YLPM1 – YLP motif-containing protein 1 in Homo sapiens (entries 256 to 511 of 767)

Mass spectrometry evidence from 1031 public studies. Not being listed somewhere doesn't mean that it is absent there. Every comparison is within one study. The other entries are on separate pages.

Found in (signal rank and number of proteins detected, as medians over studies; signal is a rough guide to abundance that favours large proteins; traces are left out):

- pancreatic cancer cell lines  no. 1200 of 3500 (1 study)
- ovarian tumor  no. 1800 of 7300 (3 studies, 1500 to 3100)
- RPE1 cells  no. 1300 of 3800 (4 studies, 1100 to 1800)
- KCNR cells  no. 1900 of 8700 (1 study)
- BE(2)-C cells  no. 1500 of 5400 (2 studies, 1300 to 1800)
- Jurkat cells  no. 1600 of 5600 (19 studies, middle half 1300 to 2500)
- RD cells  no. 1800 of 7700 (2 studies, 1000 to 2600)
- iPSC-derived myoblasts  no. 1600 of 5700 (1 study)
- neural stem cells  no. 1900 of 8400 (2 studies)
- low-grade serous ovarian cancer cells  no. 1200 of 3400 (1 study)
- UM-UC-3 cells  no. 1400 of 4100 (2 studies, 760 to 1900)
- midbrain organoids  no. 1400 of 4400 (2 studies, 1100 to 1600)
- memory T cells  no. 1600 of 5500 (1 study)
- LOUCY cells  no. 1300 of 3600 (1 study)
- SK-N-SH cells  no. 1200 of 3300 (1 study)
- KG-1 cells  no. 1600 of 6000 (1 study)
- Calu-3 cells  no. 1800 of 7400 (2 studies, 960 to 2700)
- conventional CD4+ T cells  no. 1200 of 3000 (1 study)
- kidney tubules  no. 1500 of 5000 (1 study)
- olfactory neuroepithelial cells  no. 1100 of 2900 (1 study)
- RPTEC/TERT1 cells  no. 1300 of 4000 (1 study)
- iPS cells  no. 1300 of 3800 (4 studies, 1100 to 2400)
- LNCaP cells  no. 1700 of 6000 (7 studies, 650 to 3900)
- induced neurons  no. 1600 of 5900 (5 studies, 610 to 2000)
- astrocytes  no. 1400 of 4000 (2 studies, 1100 to 1600)
- KARPAS-45 cells  no. 1200 of 3400 (1 study)
- U-87 MG cells  no. 1800 of 7400 (3 studies, 1300 to 2000)
- MDA-MB-468 cells  no. 1700 of 6200 (4 studies, 1500 to 2000)
- SUIT-2 cells  no. 1100 of 2500 (1 study)
- SK-OV-3 cells  no. 1400 of 4400 (4 studies, 880 to 3100)
- HEK293 cells  no. 1700 of 6000 (45 studies, middle half 1300 to 2300)
- RMG-1 cells  no. 1100 of 2500 (1 study)
- KMS-34 cells  no. 1500 of 4700 (1 study)
- HFF-1 cells (Homo sapiens with Human betaherpesvirus 5)  no. 1500 of 5100 (1 study)
- SW48 cells  no. 1300 of 3400 (1 study)
- frontal lobe  no. 1200 of 3000 (1 study)
- Ishikawa cells  no. 1600 of 5400 (2 studies, 540 to 2700)
- HSB-2 cells  no. 1300 of 3300 (1 study)
- SUP-T1 cells  no. 1200 of 3100 (1 study)
- H1688 cells  no. 1000 of 2200 (1 study)
- liver sinusoidal endothelial cells  no. 1800 of 6800 (1 study)
- BT40 cells  no. 1500 of 4600 (1 study)
- LP-1 cells  no. 2000 of 8100 (1 study)
- SK-MEL-2 cells  no. 1800 of 6600 (1 study)
- CD4+CCR6+ T cells  no. 1600 of 5000 (1 study)
- CCRF-CEM cells  no. 1400 of 3600 (1 study)
- HFF-1 cells  no. 1700 of 5400 (3 studies, 1400 to 2100)
- NB4 cells  no. 1600 of 4900 (2 studies, 1300 to 1800)
- ChiPS4 cells  no. 1400 of 3900 (1 study)
- CD3+ T cells  no. 1300 of 3100 (1 study)
- SK-N-SH cells (Homo sapiens with Japanese encephalitis virus)  no. 1300 of 3200 (1 study)
- HPNE cells  no. 1600 of 4900 (1 study)
- AML blasts  no. 1700 of 5800 (2 studies, 1200 to 2300)
- HPAC cells  no. 1500 of 4300 (2 studies, 1400 to 1500)
- regulatory T cells  no. 1300 of 3100 (1 study)
- 22Rv1 cells  no. 1700 of 5200 (7 studies, 780 to 2800)
- P12-ICHIKAWA cells  no. 1300 of 3300 (1 study)
- iPSC-derived astrocytes  no. 1900 of 6800 (4 studies, 1500 to 2300)
- MCF10A cells  no. 1900 of 6800 (6 studies, 1500 to 2700)
- AMO-1 cells  no. 1400 of 3900 (2 studies, 1400 to 1500)
- HPB-ALL cells  no. 1300 of 3200 (1 study)
- pancreas  no. 1800 of 6200 (3 studies, 1100 to 3100)
- MOLT-16 cells  no. 1300 of 3400 (1 study)
- SK-N-BE(2) cells  no. 1900 of 6600 (2 studies, 740 to 3000)
- Patu-T cells  no. 1200 of 2800 (1 study)
- synovial membrane  no. 1900 of 7000 (1 study)
- SW480 and SW620 cells  no. 1400 of 3700 (1 study)
- meibomian gland carcinoma cells  no. 1400 of 3800 (1 study)
- RKO cells  no. 1700 of 5600 (8 studies, middle half 1300 to 2000)
- dermal fibroblasts  no. 1800 of 5800 (6 studies, 990 to 3100)
- colon organoids  no. 1700 of 5400 (2 studies, 1500 to 1900)
- SW480 cells  no. 1900 of 6700 (8 studies, middle half 1400 to 2500)
- colorectal cancer organoids  no. 1800 of 6200 (3 studies, 1000 to 3200)
- iPSC-derived cardiomyocytes  no. 1800 of 6000 (7 studies, 1000 to 3200)
- T-REx-293 cells  no. 2000 of 7100 (2 studies, 1500 to 2500)
- SK-MEL-239 cells  no. 1600 of 4700 (1 study)
- SKM-1 cells  no. 1800 of 6000 (1 study)
- breast tumor  no. 1600 of 4700 (4 studies, 1000 to 2500)
- MV4-11 cells  no. 1900 of 6300 (6 studies, 910 to 3100)
- THP-1 cells  no. 1700 of 5100 (15 studies, middle half 1100 to 1900)
- pancreatic cancer cells  no. 1900 of 6300 (3 studies, 1500 to 2700)
- Capan-2 cells  no. 1400 of 3700 (2 studies, 1100 to 1800)
- PSN1 cells  no. 2300 of 8900 (1 study)
- NT2 cells  no. 1900 of 6100 (2 studies, 1300 to 2500)
- T24 cells  no. 1800 of 5700 (3 studies, 940 to 2300)
- NCI-H292 cells  no. 1900 of 6000 (1 study)
- DKFZ-BT66 cells  no. 1800 of 5700 (1 study)
- urothelial tumoroids  no. 1500 of 3800 (1 study)
- MM.1S cells  no. 1900 of 5900 (7 studies, 760 to 3000)
- tumor pericytes  no. 1800 of 5600 (1 study)
- kidney tubulointerstitium  no. 2000 of 6800 (1 study)
- umbilical cord blood  no. 1100 of 2200 (1 study)
- skin-derived mast cells  no. 1600 of 4100 (1 study)
- glioblastoma cells  no. 2000 of 6400 (5 studies, 1200 to 2400)
- DKFZ-BT40 cells  no. 1900 of 5600 (1 study)
- cancer-associated fibroblasts  no. 2000 of 6700 (2 studies, 1100 to 2900)
- thymus  no. 1400 of 3100 (1 study)
- pluripotent stem cells  no. 1900 of 5600 (1 study)
- HPAF-II cells  no. 1500 of 3800 (2 studies, 1400 to 1700)
- OVCAR-8 cells  no. 1900 of 6000 (1 study)
- A375 cells  no. 1900 of 6000 (13 studies, middle half 1700 to 2600)
- head and neck squamous cell carcinoma tumor  no. 2400 of 9200 (1 study)
- QBI-293 cells  no. 2100 of 7000 (1 study)
- mobilized peripheral blood CD34+ cells  no. 2300 of 8300 (1 study)
- SK-N-SH cells (Homo sapiens with West Nile virus)  no. 1400 of 3200 (1 study)
- AML cells  no. 1900 of 5800 (4 studies, 1700 to 2500)
- BT-474 cells  no. 1900 of 5800 (4 studies, 530 to 2600)
- endothelial cells  no. 1700 of 4300 (1 study)
- RT-112 cells  no. 1300 of 2600 (1 study)
- pancreatic islets  no. 1800 of 5200 (2 studies, 1200 to 2500)
- hepatic stellate cells  no. 2000 of 6400 (1 study)
- PC-3 cells  no. 1900 of 5800 (10 studies, middle half 1400 to 2300)
- H460 cells  no. 1800 of 4800 (2 studies, 1400 to 2100)
- skin tumor  no. 2100 of 6500 (1 study)
- THP-1 cells (Homo sapiens with Semliki Forest virus)  no. 1800 of 4900 (1 study)
- metastatic pancreatic ductal adenocarcinoma tumor  no. 2100 of 7000 (1 study)
- PLB-985 cells  no. 2000 of 5900 (1 study)
- Ramos cells  no. 1700 of 4500 (5 studies, 1100 to 2400)
- brain organoids (Homo sapiens with Oropouche virus)  no. 1900 of 5200 (1 study)
- dermal lymphatic endothelial cells  no. 1800 of 4600 (1 study)
- pancreatic duct-like organoids  no. 1900 of 5200 (2 studies, 1300 to 2400)
- telencephalic organoids  no. 2000 of 5900 (1 study)
- 143B cells  no. 1800 of 4500 (1 study)
- granulosa cells  no. 1800 of 4600 (3 studies, 1600 to 2400)
- prostate cancer organoids  no. 2200 of 7100 (1 study)
- WaGa cells (Homo sapiens with Merkel cell polyomavirus)  no. 1700 of 4200 (1 study)
- A549 cells (Homo sapiens with Severe acute respiratory syndrome coronavirus 2)  no. 1700 of 4100 (4 studies, 1000 to 1900)
- dental pulp stem cells  no. 1700 of 4400 (1 study)
- H4 cells  no. 1900 of 5100 (1 study)
- SQ20B cells  no. 1500 of 3200 (1 study)
- urothelial tumor cells  no. 1600 of 3700 (1 study)
- dentate gyrus  no. 1900 of 4900 (1 study)
- A549-ACE2 cells (Homo sapiens with Severe acute respiratory syndrome-related coronavirus)  no. 2000 of 5700 (1 study)
- breast cell lines  no. 1300 of 2300 (1 study)
- HCT-15 cells  no. 2100 of 5900 (2 studies, 930 to 3200)
- RPMI-8226 cells  no. 2100 of 6200 (2 studies, 1600 to 2600)
- VL-17A cells  no. 2100 of 6100 (1 study)
- glioblastoma stem cells  no. 1400 of 2500 (1 study)
- brain microvascular endothelial cells  no. 1900 of 4900 (5 studies, 1700 to 2700)
- CFPAC-1 cells  no. 1300 of 2300 (1 study)
- cultured cancer cells  no. 2500 of 8300 (1 study)
- THP-1 macrophages  no. 2000 of 5500 (5 studies, 1400 to 3100)
- bronchial epithelial cells (Homo sapiens with Severe acute respiratory syndrome coronavirus 2)  no. 2000 of 5400 (1 study)
- motor cortex  no. 1500 of 3000 (1 study)
- pleura  no. 2100 of 5500 (1 study)
- LGG275 astrocytoma cells  no. 2000 of 5300 (1 study)
- cortical neurons  no. 1300 of 2200 (1 study)
- HBLAK cells  no. 1400 of 2400 (1 study)
- lung  no. 2400 of 7300 (4 studies, 1300 to 4000)
- brainstem organoids  no. 1500 of 3000 (1 study)
- iPSC-derived podocytes  no. 1600 of 3400 (1 study)
- choroid plexus organoids  no. 2200 of 6300 (1 study)
- trophectoderm-like cells  no. 2600 of 8600 (1 study)
- HEL cells  no. 2100 of 5500 (1 study)
- HUVEC  no. 2200 of 6300 (6 studies, 820 to 2900)
- CHLA-266 cells  no. 1500 of 2700 (1 study)
- leukemic stem/progenitor cells  no. 2500 of 7800 (1 study)
- U251 cells  no. 2100 of 5400 (3 studies, 1600 to 2200)
- NCI-H23 cells  no. 2200 of 6100 (2 studies, 1900 to 2500)
- induced regulatory T cells  no. 1700 of 3500 (1 study)
- LUHMES cells  no. 2000 of 4700 (2 studies, 1700 to 2200)
- kidney cortex  no. 2200 of 6200 (1 study)
- HD-MB03 cells  no. 1900 of 4300 (2 studies, 1800 to 2000)
- HCA2 fibroblasts  no. 1300 of 2000 (1 study)
- A1847 cells  no. 1900 of 4400 (1 study)
- esophagus  no. 2200 of 5900 (2 studies, 2100 to 2300)
- iPSC-derived neurons  no. 2400 of 6800 (6 studies, 940 to 3300)
- BxPC-3 cells  no. 1700 of 3300 (3 studies, 1300 to 1700)
- induced hepatocytes  no. 2200 of 5900 (1 study)
- BLM cells  no. 2500 of 7700 (1 study)
- synovial fibroblasts  no. 1800 of 4100 (2 studies, 1300 to 2300)
- JSQ-3 cells  no. 1700 of 3300 (1 study)
- liver  no. 2400 of 7000 (3 studies, 2400 to 2700)
- iPSC-derived dopaminergic neurons  no. 2700 of 8800 (1 study)
- bronchial epithelial cells  no. 2200 of 5500 (1 study)
- perirhinal cortex  no. 2100 of 4900 (1 study)
- melanoma  no. 2500 of 7300 (3 studies, 2300 to 4900)
- A2780 cells  no. 2500 of 7300 (3 studies, 2100 to 2800)
- craniopharyngioma  no. 1800 of 3600 (1 study)
- LN-229 cells  no. 1600 of 2900 (1 study)
- kidney endothelial cells  no. 2700 of 8500 (1 study)
- NT2-D1 cells  no. 2100 of 4800 (1 study)
- CuFi-5 cells  no. 1800 of 3700 (1 study)
- brain endothelial cells  no. 2700 of 8500 (1 study)
- cultured adipocytes  no. 2300 of 6000 (1 study)
- bone marrow mesenchymal stromal cells  no. 2300 of 5800 (1 study)
- HL-60 cells  no. 2300 of 5800 (2 studies, 1500 to 3000)
- C3A cells  no. 1800 of 3400 (1 study)
- chronic lymphocytic leukemia cells  no. 1800 of 3800 (3 studies, 1600 to 2500)
- endothelial colony forming cells  no. 2700 of 8300 (1 study)
- pancreatic tumor  no. 2700 of 8200 (2 studies)
- cerebellum  no. 1800 of 3800 (3 studies, 1500 to 2100)
- ACHN cells  no. 1800 of 3400 (1 study)
- myoblasts (Homo sapiens with Zika virus)  no. 1700 of 3300 (1 study)
- bronchial epithelial cells (Homo sapiens with Severe acute respiratory syndrome-related coronavirus)  no. 2200 of 5400 (1 study)
- thyroid  no. 1300 of 1900 (1 study)
- NCI-H2030 cells  no. 2300 of 5600 (2 studies, 1900 to 2700)
- hematopoietic stem cells  no. 1800 of 3500 (1 study)
- T cells  no. 1900 of 4000 (5 studies, 890 to 3000)
- epidermis  no. 1600 of 2600 (1 study)
- myoblasts  no. 1800 of 3400 (1 study)
- Flp-In 293 cells  no. 2700 of 7700 (1 study)
- H441 cells  no. 2600 of 7600 (3 studies, 1300 to 3300)
- SK-MEL-147 cells  no. 2700 of 8000 (1 study)
- LS174T cells  no. 2100 of 4700 (2 studies, 1600 to 2600)
- adipose-derived stem cells  no. 1700 of 3100 (1 study)
- HPDE cells  no. 1500 of 2500 (1 study)
- iPSC-derived cardiomyocyte differentiation culture  no. 2000 of 4400 (1 study)
- lung endothelial cells  no. 2800 of 8500 (1 study)
- blood outgrowth endothelial cells  no. 2800 of 8300 (1 study)
- colon cancer cells  no. 2400 of 6100 (1 study)
- keratinocytes  no. 2000 of 4200 (3 studies, 1800 to 2200)
- bone marrow leukemic blasts  no. 1400 of 2200 (1 study)
- HepG2 cells  no. 2400 of 6200 (19 studies, middle half 1800 to 2700)
- umbilical vein endothelial cells  no. 2300 of 5600 (4 studies, 1100 to 3700)
- MUTZ-3 cells  no. 2000 of 4200 (1 study)
- RCC4 cells  no. 2500 of 6300 (1 study)
- NIH:OVCAR-3 cells  no. 2200 of 4900 (1 study)
- OE33 cells  no. 2100 of 4600 (2 studies, 1700 to 2500)
- liver endothelial cells  no. 2900 of 8400 (1 study)
- patient-derived glioblastoma cells  no. 2000 of 4100 (1 study)
- aortic endothelial cells  no. 2500 of 6100 (2 studies, 2100 to 2900)
- cardiac endothelial cells  no. 2900 of 8400 (1 study)
- neuroepithelial stem cells  no. 1800 of 3200 (1 study)
- NCI-H1975 cells  no. 2400 of 5500 (2 studies, 1900 to 2800)
- CD8+ T cells  no. 1600 of 2600 (1 study)
- HEK293 Flp-In cells  no. 2900 of 8400 (1 study)
- HepAD38 cells  no. 2100 of 4400 (1 study)
- AC16 cells  no. 2600 of 6500 (2 studies, 2000 to 3100)
- H1299 cells  no. 2500 of 5900 (2 studies, 2100 to 2800)
- PL45 cells  no. 1600 of 2500 (1 study)
- anterior lens capsule  no. 2400 of 5500 (1 study)
- MelJuSo cells  no. 2300 of 5000 (2 studies, 2200 to 2400)
- naive pluripotent stem cells  no. 2100 of 4300 (1 study)
- activated CD4+ T cells  no. 1900 of 3400 (1 study)
- IGROV1 cells  no. 2300 of 5200 (1 study)
- HSC-6 cells  no. 1900 of 3200 (1 study)
- kidney organoids  no. 2000 of 3800 (2 studies, 1200 to 2900)
- HFF-1 cells (Homo sapiens with Monkeypox virus)  no. 1800 of 3000 (1 study)
- epidermal keratinocytes  no. 1900 of 3400 (2 studies, 1800 to 2000)
- honeycomb cyst airway  no. 2000 of 3500 (1 study)
- H1975 cells  no. 1800 of 3000 (1 study)
- DLD-1 cells  no. 2000 of 3800 (9 studies, middle half 1900 to 3500)
- iPSC-derived microglia  no. 2700 of 6700 (2 studies, 1000 to 4400)
- K562 cells  no. 2600 of 6200 (19 studies, middle half 1600 to 2900)
- KGN cells  no. 2300 of 4600 (2 studies, 1700 to 2800)
- Huh1 cells  no. 2600 of 5900 (2 studies, 1500 to 3700)
- PeTa cells  no. 2000 of 3700 (1 study)
- brain  no. 2400 of 5100 (3 studies, 1100 to 2800)
- GAMG cells  no. 2800 of 7000 (2 studies, 1600 to 4100)
- coronary artery smooth muscle cells  no. 2100 of 4000 (1 study)
- differentiated neural progenitor cells  no. 2600 of 5900 (1 study)
- HUVEC-CS cells  no. 2600 of 5900 (1 study)
- HT-29 cells  no. 2900 of 7500 (5 studies, 890 to 3800)
- CA1 region of hippocampus  no. 2500 of 5300 (1 study)
- OV81.2 cells  no. 2900 of 7200 (1 study)